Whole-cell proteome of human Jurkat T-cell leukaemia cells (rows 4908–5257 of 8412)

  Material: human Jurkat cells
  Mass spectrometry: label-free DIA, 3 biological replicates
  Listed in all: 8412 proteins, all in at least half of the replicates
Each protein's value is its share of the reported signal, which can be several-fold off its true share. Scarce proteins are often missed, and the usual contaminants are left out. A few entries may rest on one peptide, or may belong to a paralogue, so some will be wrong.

Ankyrin repeat domain-containing protein 2 (ANKRD2): 14 ppm; F-box only protein 44 (FBXO44): 14 ppm; Cyclic AMP-dependent transcription factor ATF-7 (ATF7): 14 ppm; MAGUK p55 subfamily member 2 (MPP2): 14 ppm; Protein mono-ADP-ribosyltransferase PARP4 (PARP4): 14 ppm; Thymidine kinase, cytosolic (TK1): 14 ppm; AP-4 complex accessory subunit Tepsin (TEPSIN): 14 ppm; SUN domain-containing protein 1 (SUN1): 14 ppm; Septin-5 (SEPTIN5): 14 ppm; Estradiol 17-beta-dehydrogenase 11 (HSD17B11): 14 ppm; DNA-directed RNA polymerase I subunit RPA43 (POLR1F): 14 ppm; Caspase activity and apoptosis inhibitor 1 (CAAP1): 14 ppm; Gamma-tubulin complex component 5 (TUBGCP5): 14 ppm; ATP synthase mitochondrial F1 complex assembly factor 2 (ATPAF2): 14 ppm; Transcriptional adapter 1 (TADA1): 14 ppm; Phosphatidylinositol 4,5-bisphosphate 3-kinase catalytic subunit alpha isoform (PIK3CA): 14 ppm; 5-formyltetrahydrofolate cyclo-ligase (MTHFS): 14 ppm; cAMP-dependent protein kinase catalytic subunit alpha (PRKACA): 14 ppm; Muscleblind-like protein 2 (MBNL2): 14 ppm; Rab GTPase-activating protein 1-like (RABGAP1L): 14 ppm; Triple QxxK/R motif-containing protein (TRIQK): 14 ppm, detected in 2 of 3.
Bcl-2 homologous antagonist/killer (BAK1): 14 ppm; Protein SCAI (SCAI): 14 ppm; E3 ISG15--protein ligase HERC5 (HERC5): 14 ppm; HAUS augmin-like complex subunit 2 (HAUS2): 14 ppm; LIM domain-containing protein 1 (LIMD1): 14 ppm; Cyclin-dependent kinase 8 (CDK8): 14 ppm; Bromodomain-containing protein 9 (BRD9): 14 ppm; Friend leukemia integration 1 transcription factor (FLI1): 14 ppm; Deoxynucleotidyltransferase terminal-interacting protein 1 (DNTTIP1): 14 ppm; A-kinase anchor protein 17A (AKAP17A): 14 ppm; TBC1 domain family member 22A (TBC1D22A): 14 ppm; Echinoderm microtubule-associated protein-like 2 (EML2): 14 ppm; TNFAIP3-interacting protein 1 (TNIP1): 14 ppm; Transmembrane reductase CYB561D2 (CYB561D2): 14 ppm; Protein FAM234A (FAM234A): 14 ppm; Deoxynucleoside triphosphate triphosphohydrolase SAMHD1 (SAMHD1): 14 ppm; Lymphocyte function-associated antigen 3 (CD58): 14 ppm; MAX gene-associated protein (MGA): 14 ppm; Transcription factor IIIA (GTF3A): 14 ppm; mRNA decay activator protein ZFP36L2 (ZFP36L2): 14 ppm; Small ribosomal subunit protein mS38 (AURKAIP1): 14 ppm.
Proline-rich protein 3 (PRR3): 14 ppm; Interleukin-32 (IL32): 14 ppm; Transcription initiation factor TFIID subunit 1 (TAF1): 14 ppm; Probable C-mannosyltransferase DPY19L1 (DPY19L1): 14 ppm; Phosphatidylinositol-3,5-bisphosphate 3-phosphatase MTMR2 (MTMR2): 14 ppm; Egl nine homolog 1 (EGLN1): 14 ppm; Cell cycle checkpoint protein RAD1 (RAD1): 14 ppm; G-protein coupled receptor-associated protein LMBRD2 (LMBRD2): 14 ppm; Histone-lysine N-methyltransferase EHMT2 (EHMT2): 14 ppm; B-cell lymphoma/leukemia 10 (BCL10): 14 ppm; RAC-alpha serine/threonine-protein kinase (AKT1): 14 ppm; Dual specificity protein kinase TTK (TTK): 14 ppm; Peptidylprolyl isomerase domain and WD repeat-containing protein 1 (PPWD1): 14 ppm; Cytoskeleton-associated protein 2-like (CKAP2L): 14 ppm; N-alpha-acetyltransferase 38, NatC auxiliary subunit (NAA38): 14 ppm; Mitochondrial potassium channel (CCDC51): 14 ppm; TRPM8 channel-associated factor 1 (TCAF1): 14 ppm; Zinc finger protein 592 (ZNF592): 14 ppm; Zinc fingers and homeoboxes protein 1 (ZHX1): 14 ppm; U8 snoRNA-decapping enzyme (NUDT16): 14 ppm; SWI/SNF-related matrix-associated actin-dependent regulator of chromatin subfamily A-like protein 1 (SMARCAL1): 14 ppm.
Mitogen-activated protein kinase kinase kinase kinase 1 (MAP4K1): 14 ppm; Integrator complex subunit 12 (INTS12): 14 ppm; Tripeptidyl-peptidase 1 (TPP1): 14 ppm; Ras GTPase-activating protein nGAP (RASAL2): 14 ppm; Delta(14)-sterol reductase TM7SF2 (TM7SF2): 14 ppm; Vam6/Vps39-like protein (VPS39): 14 ppm; Ras-related protein Rab-33A (RAB33A): 14 ppm; Rho GTPase-activating protein 35 (ARHGAP35): 14 ppm; Homeobox protein Hox-B4 (HOXB4): 14 ppm; Activating signal cointegrator 1 complex subunit 1 (ASCC1): 14 ppm; Sphingosine-1-phosphate lyase 1 (SGPL1): 14 ppm; Golgin subfamily A member 8C (GOLGA8CP): 14 ppm, detected in 2 of 3; Sterile alpha motif domain-containing protein 9 (SAMD9): 14 ppm; Glycerophosphodiester phosphodiesterase 1 (GDE1): 14 ppm; Dihydroorotate dehydrogenase (quinone), mitochondrial (DHODH): 14 ppm; DNA repair protein RAD51 homolog 1 (RAD51): 14 ppm; Eukaryotic elongation factor 2 kinase (EEF2K): 14 ppm; Suppressor of tumorigenicity 7 protein (ST7): 14 ppm; Dynactin subunit 5 (DCTN5): 14 ppm; Mitochondrial import inner membrane translocase subunit Tim17-A (TIMM17A): 14 ppm; Nonsense-mediated mRNA decay factor SMG9 (SMG9): 14 ppm.
TAF6-like RNA polymerase II p300/CBP-associated factor-associated factor 65 kDa subunit 6L (TAF6L): 14 ppm; Band 4.1-like protein 2 (EPB41L2): 14 ppm; PHD finger protein 20 (PHF20): 14 ppm; Polypyrimidine tract-binding protein 2 (PTBP2): 14 ppm; Poly(A) polymerase gamma (PAPOLG): 14 ppm; Thymocyte selection-associated high mobility group box protein TOX (TOX): 14 ppm; DnaJ homolog subfamily B member 2 (DNAJB2): 14 ppm; Neurogenic locus notch homolog protein 2 (NOTCH2): 14 ppm; NLR family member X1 (NLRX1): 14 ppm; Protein FAM210A (FAM210A): 14 ppm; Smad nuclear-interacting protein 1 (SNIP1): 14 ppm; WD repeat domain-containing protein 83 (WDR83): 14 ppm; Transmembrane protein 106B (TMEM106B): 14 ppm; Large ribosomal subunit protein bL21m (MRPL21): 14 ppm; Ubiquitin carboxyl-terminal hydrolase MINDY-3 (MINDY3): 14 ppm; Zinc finger and BTB domain-containing protein 9 (ZBTB9): 14 ppm; Retinol binding protein 1, cellular (RBP1): 14 ppm; G patch domain-containing protein 11 (GPATCH11): 14 ppm; Integrin alpha-11 (ITGA11): 14 ppm, detected in 2 of 3; Schlafen family member 5 (SLFN5): 14 ppm; 2-oxoglutarate and iron-dependent oxygenase domain-containing protein 3 (OGFOD3): 14 ppm.
WD repeat-containing protein 91 (WDR91): 14 ppm; Dynamin-binding protein (DNMBP): 14 ppm; GRIP and coiled-coil domain-containing protein 1 (GCC1): 14 ppm; Ubiquitin carboxyl-terminal hydrolase 16 (USP16): 14 ppm; Serine/threonine-protein kinase RIO3 (RIOK3): 14 ppm; Tyrosine-protein phosphatase non-receptor type 7 (PTPN7): 14 ppm; Tight junction protein 2 (TJP2): 14 ppm; Breast cancer metastasis-suppressor 1 (BRMS1): 14 ppm; Bifunctional epoxide hydrolase 2 (EPHX2): 14 ppm; Vacuolar ATPase assembly protein VMA22 (VMA22): 14 ppm; Dysbindin (DTNBP1): 14 ppm; Ras-related protein R-Ras2 (RRAS2): 14 ppm; Casein kinase I isoform gamma-1 (CSNK1G1): 14 ppm; Beta-galactosidase-1-like protein 2 (GLB1L2): 14 ppm; CREB-binding protein (CREBBP): 14 ppm; Polypeptide N-acetylgalactosaminyltransferase 1 (GALNT1): 14 ppm; eIF-2-alpha kinase GCN2 (EIF2AK4): 14 ppm; Protein S100-A9 (S100A9): 14 ppm, detected in 2 of 3; Zinc finger SWIM domain-containing protein 6 (ZSWIM6): 14 ppm; ELKS/Rab6-interacting/CAST family member 1 (ERC1): 14 ppm; Pseudouridylate synthase PUS7L (PUS7L): 14 ppm.
Calcium-binding and coiled-coil domain-containing protein 2 (CALCOCO2): 14 ppm; Lysophospholipid acyltransferase LPCAT4 (LPCAT4): 13 ppm; Leucine-rich repeat-containing protein 57 (LRRC57): 13 ppm; KAT8 regulatory NSL complex subunit 3 (KANSL3): 13 ppm; PR domain zinc finger protein 10 (PRDM10): 13 ppm; Nuclear speckle splicing regulatory protein 1 (NSRP1): 13 ppm; Dolichyl-diphosphooligosaccharide--protein glycosyltransferase subunit TUSC3 (TUSC3): 13 ppm; Cytoplasmic dynein 2 intermediate chain 2 (DYNC2I2): 13 ppm; Serine/threonine-protein kinase 17B (STK17B): 13 ppm; Calcium/calmodulin-dependent protein kinase type 1 (CAMK1): 13 ppm; Ataxin-2 (ATXN2): 13 ppm; CDP-diacylglycerol--glycerol-3-phosphate 3-phosphatidyltransferase, mitochondrial (PGS1): 13 ppm; Histidine protein methyltransferase 1 homolog (METTL18): 13 ppm; Vacuolar protein sorting-associated protein 8 homolog (VPS8): 13 ppm; Grancalcin (GCA): 13 ppm; CCR4-NOT transcription complex subunit 4 (CNOT4): 13 ppm; Serine/threonine-protein phosphatase 4 regulatory subunit 3B (PPP4R3B): 13 ppm; Mitochondrial calcium uniporter regulator 1 (MCUR1): 13 ppm; La-related protein 1B (LARP1B): 13 ppm; Armadillo repeat-containing protein 10 (ARMC10): 13 ppm; Exocyst complex component 6B (EXOC6B): 13 ppm.
Mediator of RNA polymerase II transcription subunit 12 (MED12): 13 ppm; CCR4-NOT transcription complex subunit 7 (CNOT7): 13 ppm; Kinetochore protein Nuf2 (NUF2): 13 ppm; R3H and coiled-coil domain-containing protein 1 (R3HCC1): 13 ppm; Histone-lysine N-methyltransferase SMYD3 (SMYD3): 13 ppm; Nuclear receptor coactivator 6 (NCOA6): 13 ppm; Phosphorylase b kinase gamma catalytic chain, liver/testis isoform (PHKG2): 13 ppm; Epithelial discoidin domain-containing receptor 1 (DDR1): 13 ppm; RPA-interacting protein (RPAIN): 13 ppm; Meiosis regulator and mRNA stability factor 1 (MARF1): 13 ppm; E3 ubiquitin-protein ligase RNF5 (RNF5): 13 ppm; Galactosylgalactosylxylosylprotein 3-beta-glucuronosyltransferase 3 (B3GAT3): 13 ppm; AP-3 complex subunit mu-2 (AP3M2): 13 ppm; Tetratricopeptide repeat protein 39C (TTC39C): 13 ppm; Interferon alpha-inducible protein 27-like protein 2 (IFI27L2): 13 ppm; Propionyl-CoA carboxylase alpha chain, mitochondrial (PCCA): 13 ppm; Protein EFR3 homolog A (EFR3A): 13 ppm; Protein enabled homolog (ENAH): 13 ppm; Apoptosis-stimulating of p53 protein 2 (TP53BP2): 13 ppm; Phosphoacetylglucosamine mutase (PGM3): 13 ppm; Calcium/calmodulin-dependent protein kinase type II subunit delta (CAMK2D): 13 ppm.
EP300-interacting inhibitor of differentiation 2 (EID2): 13 ppm; Cap-specific mRNA (nucleoside-2'-O-)-methyltransferase 2 (CMTR2): 13 ppm; Carbamoyl-phosphate synthase [ammonia], mitochondrial (CPS1): 13 ppm; All-trans-retinol 13,14-reductase (RETSAT): 13 ppm; Laminin subunit alpha-5 (LAMA5): 13 ppm; Transcription factor AP-4 (TFAP4): 13 ppm; Zinc finger protein 507 (ZNF507): 13 ppm; Four and a half LIM domains protein 3 (FHL3): 13 ppm; Metal cation symporter ZIP14 (SLC39A14): 13 ppm; Serine/threonine-protein kinase Nek1 (NEK1): 13 ppm; Retinol dehydrogenase 13 (RDH13): 13 ppm; Thioredoxin domain-containing protein 15 (TXNDC15): 13 ppm; Bax inhibitor 1 (TMBIM6): 13 ppm; Transcription factor RFX3 (RFX3): 13 ppm; Dol-P-Glc:Glc(2)Man(9)GlcNAc(2)-PP-Dol alpha-1,2-glucosyltransferase (ALG10/ALG10B): 13 ppm; GA-binding protein subunit beta-1 (GABPB1): 13 ppm; Centrosomal protein of 76 kDa (CEP76): 13 ppm; Prenylcysteine oxidase 1-like (PCYOX1L): 13 ppm; rRNA methyltransferase 1, mitochondrial (MRM1): 13 ppm; Tyrosine-protein phosphatase non-receptor type substrate 1 (SIRPA): 13 ppm, detected in 2 of 3; Protein Aster-A (GRAMD1A): 13 ppm.
EH domain-binding protein 1-like protein 1 (EHBP1L1): 13 ppm; Trinucleotide repeat-containing gene 6B protein (TNRC6B): 13 ppm; Casein kinase I isoform gamma-2 (CSNK1G2): 13 ppm; MICAL-like protein 1 (MICALL1): 13 ppm; Phosphatidylserine lipase ABHD16A (ABHD16A): 13 ppm; 5-cytosine rRNA methyltransferase NSUN4 (NSUN4): 13 ppm; UPF0688 protein C1orf174 (C1orf174): 13 ppm; Mediator of RNA polymerase II transcription subunit 28 (MED28): 13 ppm; Zinc finger C3H1 domain-containing protein (ZFC3H1): 13 ppm; Adenosine deaminase 2 (ADA2): 13 ppm; Serine/threonine-protein kinase tousled-like 1 (TLK1): 13 ppm; G-protein-signaling modulator 1 (GPSM1): 13 ppm; ADP-ribosyl cyclase/cyclic ADP-ribose hydrolase 1 (CD38): 13 ppm; Pituitary tumor-transforming gene 1 protein-interacting protein (PTTG1IP): 13 ppm; Inhibitor of growth protein 1 (ING1): 13 ppm; Pro-neuropeptide Y (NPY): 13 ppm, detected in 2 of 3; Complex I assembly factor TMEM126B, mitochondrial (TMEM126B): 13 ppm; Cysteine-rich PDZ-binding protein (CRIPT): 13 ppm; Disks large-associated protein 4 (DLGAP4): 13 ppm; DNA topoisomerase 3-beta-1 (TOP3B): 13 ppm; Protein PRR14L (PRR14L): 13 ppm.
Synaptogyrin-1 (SYNGR1): 13 ppm; T-cell surface glycoprotein CD3 gamma chain (CD3G): 13 ppm; Rho GTPase-activating protein 4 (ARHGAP4): 13 ppm; Alpha-mannosidase 2 (MAN2A1): 13 ppm; Toll-like receptor 9 (H0Y858): 13 ppm; LIM and cysteine-rich domains protein 1 (LMCD1): 13 ppm; Golgi reassembly-stacking protein 1 (GORASP1): 13 ppm; Coilin (COIL): 13 ppm; Kinesin-like protein KIF18B (KIF18B): 13 ppm; 45 kDa calcium-binding protein (SDF4): 13 ppm; E3 ubiquitin-protein ligase SH3RF3 (SH3RF3): 13 ppm; Eukaryotic translation initiation factor 1A, X-chromosomal (EIF1AX): 13 ppm; Conserved oligomeric Golgi complex subunit 6 (COG6): 13 ppm; Lipase maturation factor 2 (LMF2): 13 ppm; Trafficking protein particle complex subunit 10 (TRAPPC10): 13 ppm; E3 SUMO-protein ligase PIAS1 (PIAS1): 13 ppm; Serine/threonine-protein kinase SIK3 (SIK3): 13 ppm; Glutaminyl-peptide cyclotransferase-like protein (QPCTL): 13 ppm; Phosphatidylinositol 4-kinase beta (PI4KB): 13 ppm; Mediator of RNA polymerase II transcription subunit 16 (MED16): 13 ppm; Semaphorin-4D (SEMA4D): 13 ppm.
Cyclic AMP-dependent transcription factor ATF-2 (ATF2): 13 ppm; Checkpoint protein HUS1 (HUS1): 13 ppm; [Pyruvate dehydrogenase (acetyl-transferring)] kinase isozyme 1, mitochondrial (PDK1): 13 ppm; Protein CLEC16A (CLEC16A): 13 ppm; Diphosphoinositol polyphosphate phosphohydrolase NUDT4B (NUDT4B/NUDT4): 13 ppm; Myoglobin (MB): 13 ppm; Nuclear prelamin A recognition factor (NARF): 13 ppm; Visinin-like protein 1 (VSNL1): 13 ppm, detected in 2 of 3; Alternative protein MKKS (MKKS): 13 ppm; Oxidoreductase-like domain-containing protein 1 (OXLD1): 13 ppm; Ras-related protein Rap-2b (RAP2B): 13 ppm; N-alpha-acetyltransferase 30 (NAA30): 13 ppm; Phosphorylase b kinase regulatory subunit alpha, liver isoform (PHKA2): 13 ppm; Bridge-like lipid transfer protein family member 3A (BLTP3A): 13 ppm; Sodium-coupled neutral amino acid transporter 5 (SLC38A5): 13 ppm; Kinetochore-associated protein 1 (KNTC1): 13 ppm; Protein CASC3 (CASC3): 13 ppm; Endoplasmic reticulum mannosyl-oligosaccharide 1,2-alpha-mannosidase (MAN1B1): 13 ppm; Mediator of RNA polymerase II transcription subunit 11 (MED11): 13 ppm; Integrin alpha-3 (ITGA3): 13 ppm; BAG family molecular chaperone regulator 5 (BAG5): 13 ppm.
Mitochondrial import receptor subunit TOM5 homolog (TOMM5): 13 ppm; Sarcolemmal membrane-associated protein (SLMAP): 13 ppm; Vasculin (GPBP1): 13 ppm; Small integral membrane protein 7 (SMIM7): 13 ppm; Spindle and centriole-associated protein 1 (SPICE1): 13 ppm; G patch domain-containing protein 1 (GPATCH1): 13 ppm; Platelet endothelial cell adhesion molecule (PECAM1): 13 ppm; Ribosomal biogenesis factor (RBIS): 13 ppm; Patatin-like phospholipase domain-containing protein 6 (PNPLA6): 13 ppm; Mitochondrial basic amino acids transporter (SLC25A29): 13 ppm; Protein GPR107 (GPR107): 13 ppm; Solute carrier family 25 member 44 (SLC25A44): 13 ppm; Cip1-interacting zinc finger protein (CIZ1): 13 ppm; AMMECR1-like protein (AMMECR1L): 13 ppm; Protein N-terminal glutamine amidohydrolase (NTAQ1): 13 ppm; Large ribosomal subunit protein eL39 (RPL39/RPL39P5): 13 ppm; Ankyrin repeat domain-containing protein 13A (ANKRD13A): 13 ppm; Nicotinamide riboside kinase 1 (NMRK1): 13 ppm; Putative GTP-binding protein 6 (GTPBP6): 13 ppm; Torsin-3A (TOR3A): 13 ppm; Cytochrome P450 20A1 (CYP20A1): 13 ppm.
Myomesin-1 (MYOM1): 13 ppm; Phosphatidylserine decarboxylase proenzyme, mitochondrial (PISD): 13 ppm; Lysosomal acid glucosylceramidase (GBA1): 13 ppm; G patch domain-containing protein 3 (GPATCH3): 13 ppm; Tubulin polyglutamylase complex subunit 1 (TPGS1): 12 ppm; Collagen alpha-1(XX) chain (COL20A1): 12 ppm; 1-phosphatidylinositol 4,5-bisphosphate phosphodiesterase beta-3 (PLCB3): 12 ppm; Myotubularin-related protein 12 (MTMR12): 12 ppm; Alpha-actinin-4 (ACTN4): 12 ppm; DnaJ homolog subfamily C member 5 (DNAJC5): 12 ppm; Endoribonuclease Dicer (DICER1): 12 ppm; T cell receptor alpha variable 8-2 (TRAV8-2/TRAV8-4): 12 ppm; Protein FAM76A (FAM76A): 12 ppm; Small ribosomal subunit protein mS33 (MRPS33): 12 ppm; Pre-B-cell leukemia transcription factor 2 (PBX2): 12 ppm; Proteasome activator complex subunit 4 (PSME4): 12 ppm; Nuclear transcription factor Y subunit alpha (NFYA): 12 ppm; 2-(3-amino-3-carboxypropyl)histidine synthase subunit 2 (DPH2): 12 ppm; ATPase family AAA domain-containing protein 3B (ATAD3B): 12 ppm; Transcription factor Sp2 (SP2): 12 ppm; Zinc finger protein 609 (ZNF609): 12 ppm.
3-oxoacyl-[acyl-carrier-protein] reductase (CBR4): 12 ppm; Dual specificity protein phosphatase 3 (DUSP3): 12 ppm; MAP/microtubule affinity-regulating kinase 3 (MARK3): 12 ppm; Phospholipid-transporting ATPase IG (ATP11C): 12 ppm; Nucleolar protein 4-like (NOL4L): 12 ppm; Zinc finger CCHC domain-containing protein 9 (ZCCHC9): 12 ppm; N-acetyltransferase ESCO2 (ESCO2): 12 ppm; Four and a half LIM domains protein 2 (FHL2): 12 ppm; E3 ubiquitin-protein ligase synoviolin (SYVN1): 12 ppm; Centrosomal protein of 63 kDa (CEP63): 12 ppm; Ufm1-specific protease 2 (UFSP2): 12 ppm; AP-3 complex subunit mu-1 (AP3M1): 12 ppm; Protein ecdysoneless homolog (ECD): 12 ppm; Cadherin-3 (CDH3): 12 ppm; PAN2-PAN3 deadenylation complex catalytic subunit PAN2 (PAN2): 12 ppm; 1-acyl-sn-glycerol-3-phosphate acyltransferase alpha (AGPAT1): 12 ppm; Peroxisomal leader peptide-processing protease (TYSND1): 12 ppm; Active breakpoint cluster region-related protein (ABR): 12 ppm; Arfaptin-2 (ARFIP2): 12 ppm; Calpain-7 (CAPN7): 12 ppm; Myoferlin (MYOF): 12 ppm.
Myocardin-related transcription factor B (MRTFB): 12 ppm; Cilia- and flagella-associated protein 91 (CFAP91): 12 ppm; Ras-related protein Rab-3D (RAB3D): 12 ppm; DNA-directed RNA polymerase III subunit RPC7 (POLR3G): 12 ppm; TBC1 domain family member 4 (TBC1D4): 12 ppm; Biogenesis of lysosome-related organelles complex 1 subunit 6 (BLOC1S6): 12 ppm; RanBP-type and C3HC4-type zinc finger-containing protein 1 (RBCK1): 12 ppm; Serine/threonine-protein phosphatase 2B catalytic subunit gamma isoform (PPP3CC): 12 ppm; Melanoma-associated antigen D1 (MAGED1): 12 ppm; Receptor-type tyrosine-protein phosphatase C (PTPRC): 12 ppm; Programmed cell death protein 7 (PDCD7): 12 ppm; Uncharacterized protein C19orf47 (C19orf47): 12 ppm; Fermitin family homolog 1 (FERMT1): 12 ppm; Ral GTPase-activating protein subunit alpha-1 (RALGAPA1): 12 ppm; Annexin A3 (ANXA3): 12 ppm; DNA polymerase epsilon subunit 4 (POLE4): 12 ppm; Sacsin (SACS): 12 ppm; Probable ATP-dependent RNA helicase DDX59 (DDX59): 12 ppm; Transmembrane protein 192 (TMEM192): 12 ppm; Protein lin-54 homolog (LIN54): 12 ppm; Probable proline--tRNA ligase, mitochondrial (PARS2): 12 ppm.
Protein ITPRID2 (ITPRID2): 12 ppm; Band 4.1-like protein 1 (EPB41L1): 12 ppm; CXXC-type zinc finger protein 1 (CXXC1): 12 ppm; Coiled-coil domain-containing protein 174 (CCDC174): 12 ppm; RNA-binding protein 41 (RBM41): 12 ppm; Transmembrane protein 87A (TMEM87A): 12 ppm; Ankyrin repeat and SOCS box protein 3 (ASB3): 12 ppm; TRAF-type zinc finger domain-containing protein 1 (TRAFD1): 12 ppm; Rho GTPase-activating protein 11A (ARHGAP11A): 12 ppm; Nucleoredoxin (NXN): 12 ppm; CTD nuclear envelope phosphatase 1 (CTDNEP1): 12 ppm; Diphthine--ammonia ligase (DPH6): 12 ppm; Constitutive coactivator of peroxisome proliferator-activated receptor gamma (FAM120B): 12 ppm; Epimerase family protein SDR39U1 (SDR39U1): 12 ppm.